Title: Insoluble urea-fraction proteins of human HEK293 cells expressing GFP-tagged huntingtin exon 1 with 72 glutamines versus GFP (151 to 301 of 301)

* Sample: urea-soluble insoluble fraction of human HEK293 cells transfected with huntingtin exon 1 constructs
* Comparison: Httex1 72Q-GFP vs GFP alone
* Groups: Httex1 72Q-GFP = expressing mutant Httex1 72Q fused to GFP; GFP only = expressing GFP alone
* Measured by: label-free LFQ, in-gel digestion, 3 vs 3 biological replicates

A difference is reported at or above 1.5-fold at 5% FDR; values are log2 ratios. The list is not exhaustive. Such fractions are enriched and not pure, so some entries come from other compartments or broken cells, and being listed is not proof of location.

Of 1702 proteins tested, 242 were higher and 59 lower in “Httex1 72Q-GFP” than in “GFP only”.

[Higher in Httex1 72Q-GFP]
* SEPTIN11 (Septin-11) [Q9NVA2]  +2.5
* COPS4 (COP9 signalosome complex subunit 4) [Q9BT78]  +2.5
* PSMB7 (Proteasome subunit beta type-7) [Q99436]  +2.5
* TTF2 (Transcription termination factor 2) [Q9UNY4]  +2.5
* SUMO2/SUMO4 (Small ubiquitin-related modifier 2) [P61956]  +2.4
* WNK1 (Serine/threonine-protein kinase WNK1) [Q9H4A3]  +2.4
* HSPA1B/HSPA1A (Heat shock 70 kDa protein 1B) [P0DMV9]  +2.4
* CAD (Multifunctional protein CAD) [P27708]  +2.3
* SRP54 (Signal recognition particle subunit SRP54) [P61011]  +2.3
* GLE1 (mRNA export factor GLE1) [Q53GS7]  +2.3
* HSPH1 (Heat shock protein 105 kDa) [Q92598]  +2.3
* TCAF1 (TRPM8 channel-associated factor 1) [Q9Y4C2]  +2.3
* PSMB3 (Proteasome subunit beta type-3) [P49720]  +2.2
* ITCH (E3 ubiquitin-protein ligase Itchy homolog) [Q96J02]  +2.2
* TMEM131 (Transmembrane protein 131) [Q92545]  +2.2
* CAMSAP3 (Calmodulin-regulated spectrin-associated protein 3) [Q9P1Y5]  +2.1
* SMC4 (Structural maintenance of chromosomes protein 4) [Q9NTJ3]  +2.1
* ZNF503 (Zinc finger protein 503) [Q96F45]  +2.1
* PDCD6IP (Programmed cell death 6-interacting protein) [Q8WUM4]  +2.1
* BRCC3 (Lys-63-specific deubiquitinase BRCC36) [P46736]  +2.1
* PPID (Peptidyl-prolyl cis-trans isomerase D) [Q08752]  +2.1
* PSMB2 (Proteasome subunit beta type-2) [P49721]  +2.1
* CDC20 (Cell division cycle protein 20 homolog) [Q12834]  +2.1
* SRM (Spermidine synthase) [P19623]  +2.1
* PSAT1 (Phosphoserine aminotransferase) [Q9Y617]  +2.1
* PKN2 (Serine/threonine-protein kinase N2) [Q16513]  +2.1
* AURKB (Aurora kinase B) [Q96GD4]  +2.1
* PFKM (ATP-dependent 6-phosphofructokinase, muscle type) [P08237]  +2.1
* RPA3 (Replication protein A 14 kDa subunit) [P35244]  +2.0
* AK2 (Adenylate kinase 2, mitochondrial) [P54819]  +2.0
* TRMT61A (tRNA (adenine(58)-N(1))-methyltransferase catalytic subunit TRMT61A) [Q96FX7]  +2.0
* FAU (FAU ubiquitin like and ribosomal protein S30 fusion) [E9PR30]  +2.0
* ACTR2 (Actin-related protein 2) [P61160]  +2.0
* NCAPG2 (Condensin-2 complex subunit G2) [Q86XI2]  +2.0
* CBS (Cystathionine beta-synthase) [P35520]  +2.0
* ZC3H7A (Zinc finger CCCH domain-containing protein 7A) [Q8IWR0]  +1.9
* NUP88 (Nuclear pore complex protein Nup88) [Q99567]  +1.9
* HAX1 (HCLS1-associated protein X-1) [O00165]  +1.9
* PAICS (Bifunctional phosphoribosylaminoimidazole carboxylase/phosphoribosylaminoimidazole succinocarboxamide synthetase) [P22234]  +1.9
* DNM2 (Dynamin-2) [P50570]  +1.9
* PMVK (Phosphomevalonate kinase) [Q15126]  +1.9
* UMPS (Uridine 5'-monophosphate synthase) [P11172]  +1.9
* PSMD13 (26S proteasome non-ATPase regulatory subunit 13) [Q9UNM6]  +1.9
* OLA1 (Obg-like ATPase 1) [Q9NTK5]  +1.9
* ELOC (Elongin-C) [Q15369]  +1.9
* CDK5 (Cyclin-dependent kinase 5) [Q00535]  +1.9
* MSI1 (RNA-binding protein Musashi homolog 1) [O43347]  +1.8
* PSMA7 (Proteasome subunit alpha type-7) [O14818]  +1.8
* SF3B6 (Splicing factor 3B subunit 6) [Q9Y3B4]  +1.8
* NSF (Vesicle-fusing ATPase) [P46459]  +1.8
* SAR1A (Small COPII coat GTPase SAR1A) [Q9NR31]  +1.8
* KRT18 (Keratin, type I cytoskeletal 18) [P05783]  +1.8
* PSMA3 (Proteasome subunit alpha type-3) [P25788]  +1.7
* HDLBP (Vigilin) [Q00341]  +1.7
* MAD2L1 (Mitotic spindle assembly checkpoint protein MAD2A) [Q13257]  +1.7
* ARPC4 (Actin-related protein 2/3 complex subunit 4) [P59998]  +1.7
* TAF15 (TATA-binding protein-associated factor 2N) [Q92804]  +1.7
* MRPL43 (Large ribosomal subunit protein mL43) [Q8N983]  +1.7
* FDPS (Farnesyl pyrophosphate synthase) [P14324]  +1.7
* PSMD12 (26S proteasome non-ATPase regulatory subunit 12) [O00232]  +1.7
* CDK2 (Cyclin-dependent kinase 2) [P24941]  +1.7
* PIK3C2A (Phosphatidylinositol 4-phosphate 3-kinase C2 domain-containing subunit alpha) [O00443]  +1.7
* PFAS (Phosphoribosylformylglycinamidine synthase) [O15067]  +1.7
* SRP68 (Signal recognition particle subunit SRP68) [Q9UHB9]  +1.6
* WDR1 (WD repeat-containing protein 1) [O75083]  +1.6
* HELZ (Probable helicase with zinc finger domain) [P42694]  +1.6
* AP2B1 (AP-2 complex subunit beta) [P63010]  +1.6
* PCNT (Pericentrin) [O95613]  +1.6
* ALDOA (Fructose-bisphosphate aldolase A) [P04075]  +1.6
* SNX18 (Sorting nexin-18) [Q96RF0]  +1.6
* MYL6 (Myosin light polypeptide 6) [P60660]  +1.6
* EIF4G1 (Eukaryotic translation initiation factor 4 gamma 1) [Q04637]  +1.6
* LSM12 (Protein LSM12) [Q3MHD2]  +1.6
* RACK1 (Small ribosomal subunit protein RACK1) [P63244]  +1.5
* PNP (Purine nucleoside phosphorylase) [P00491]  +1.5
* PHB2 (Prohibitin-2) [Q99623]  +1.5
* PRPF40A (Pre-mRNA-processing factor 40 homolog A) [O75400]  +1.5
* CTPS1 (CTP synthase 1) [P17812]  +1.5
* GIPC1 (PDZ domain-containing protein GIPC1) [O14908]  +1.5
* EWSR1 (RNA-binding protein EWS) [Q01844]  +1.5
* TARDBP (TAR DNA-binding protein 43) [Q13148]  +1.5
* ACLY (ATP-citrate synthase) [P53396]  +1.5
* PSMA5 (Proteasome subunit alpha type-5) [P28066]  +1.5
* BAG2 (BAG family molecular chaperone regulator 2) [O95816]  +1.5
* VAT1 (Synaptic vesicle membrane protein VAT-1 homolog) [Q99536]  +1.4
* HUWE1 (E3 ubiquitin-protein ligase HUWE1) [Q7Z6Z7]  +1.4
* CNOT10 (CCR4-NOT transcription complex subunit 10) [Q9H9A5]  +1.4
* NCAPG (Condensin complex subunit 3) [Q9BPX3]  +1.4
* PSMD11 (26S proteasome non-ATPase regulatory subunit 11) [O00231]  +1.4
* NCAPD2 (Condensin complex subunit 1) [Q15021]  +1.4
* PSMA1 (Proteasome subunit alpha type-1) [P25786]  +1.4
* UBAP2L (Ubiquitin-associated protein 2-like) [Q14157]  +1.4
* PPIL1 (Peptidyl-prolyl cis-trans isomerase-like 1) [Q9Y3C6]  +1.4
* TPM4 (Tropomyosin alpha-4 chain) [P67936]  +1.4
* EIF4H (Eukaryotic translation initiation factor 4H) [Q15056]  +1.4
* EIF3I (Eukaryotic translation initiation factor 3 subunit I) [Q13347]  +1.4
* DCAF7 (DDB1- and CUL4-associated factor 7) [P61962]  +1.3
* PSMB5 (Proteasome subunit beta type-5) [P28074]  +1.3
* NDUFS3 (NADH dehydrogenase [ubiquinone] iron-sulfur protein 3, mitochondrial) [O75489]  +1.3
* CKAP2 (Cytoskeleton-associated protein 2) [Q8WWK9]  +1.3
* CCNB1 (G2/mitotic-specific cyclin-B1) [P14635]  +1.3
* TUBGCP2 (Gamma-tubulin complex component 2) [Q9BSJ2]  +1.3
* CSTF2T (Cleavage stimulation factor subunit 2 tau variant) [Q9H0L4]  +1.3
* CAPZA1 (F-actin-capping protein subunit alpha-1) [P52907]  +1.3
* STUB1 (E3 ubiquitin-protein ligase CHIP) [Q9UNE7]  +1.3
* ABCE1 (ATP-binding cassette sub-family E member 1) [P61221]  +1.3
* AHSA1 (Activator of 90 kDa heat shock protein ATPase homolog 1) [O95433]  +1.3
* SNX9 (Sorting nexin-9) [Q9Y5X1]  +1.2
* PHB1 (Prohibitin 1) [P35232]  +1.2
* EIF3H (Eukaryotic translation initiation factor 3 subunit H) [O15372]  +1.2
* CC2D1A (Coiled-coil and C2 domain-containing protein 1A) [Q6P1N0]  +1.2
* EIF5A/EIF5AL1 (Eukaryotic translation initiation factor 5A-1) [P63241]  +1.2
* AMOT (Angiomotin) [Q4VCS5]  +1.2
* NCOA4 (Nuclear receptor coactivator 4) [Q13772]  +1.2
* CAPN1 (Calpain-1 catalytic subunit) [P07384]  +1.2
* CDC23 (Cell division cycle protein 23 homolog) [Q9UJX2]  +1.2
* RBM4B (RNA-binding protein 4B) [Q9BQ04]  +1.1
* KPNA1 (Importin subunit alpha-5) [P52294]  +1.1
* NUP62 (Nuclear pore glycoprotein p62) [P37198]  +1.1
* OTUB1 (Ubiquitin thioesterase OTUB1) [Q96FW1]  +1.1
* VCP (Transitional endoplasmic reticulum ATPase) [P55072]  +1.1
* GCN1 (Stalled ribosome sensor GCN1) [Q92616]  +1.1
* ELP1 (Elongator complex protein 1) [O95163]  +1.1
* DRG1 (Developmentally-regulated GTP-binding protein 1) [Q9Y295]  +1.1
* CCT3 (T-complex protein 1 subunit gamma) [P49368]  +1.1
* NUP214 (Nuclear pore complex protein Nup214) [P35658]  +1.1
* TBCB (Tubulin-folding cofactor B) [Q99426]  +1.0
* PLK1 (Serine/threonine-protein kinase PLK1) [P53350]  +1.0
* CSNK1E (Casein kinase I isoform epsilon) [P49674]  +1.0
* KIF7 (Kinesin-like protein KIF7) [Q2M1P5]  +1.0
* YY1 (Transcriptional repressor protein YY1) [P25490]  +1.0
* FUBP3 (Far upstream element-binding protein 3) [Q96I24]  +1.0
* ATP6V1E1 (V-type proton ATPase subunit E 1) [P36543]  +1.0
* TCP1 (T-complex protein 1 subunit alpha) [P17987]  +1.0
* XRN1 (5'-3' exoribonuclease 1) [Q8IZH2]  +1.0
* CACYBP (Calcyclin-binding protein) [Q9HB71]  +1.0
* GMPS (GMP synthase [glutamine-hydrolyzing]) [P49915]  +1.0
* PELO (Protein pelota homolog) [Q9BRX2]  +1.0
* MTHFD1 (C-1-tetrahydrofolate synthase, cytoplasmic) [P11586]  +1.0
* PSMA6 (Proteasome subunit alpha type-6) [P60900]  +1.0
* SUMO1 (Small ubiquitin-related modifier 1) [P63165]  +1.0
* PPIH (Peptidyl-prolyl cis-trans isomerase H) [O43447]  +0.9
* TCERG1 (Transcription elongation regulator 1) [O14776]  +0.9
* DDX20 (Probable ATP-dependent RNA helicase DDX20) [Q9UHI6]  +0.9
* RPL11 (Large ribosomal subunit protein uL5) [P62913]  +0.8
* RBM14 (RNA-binding protein 14) [Q96PK6]  +0.8
* PKP2 (Plakophilin-2) [Q99959]  +0.8
* EIF2S2 (Eukaryotic translation initiation factor 2 subunit 2) [P20042]  +0.7
* EIF4A1 (Eukaryotic initiation factor 4A-I) [P60842]  +0.7
* ATP6V1A (V-type proton ATPase catalytic subunit A) [P38606]  +0.7
* RBM25 (RNA-binding protein 25) [P49756]  +0.6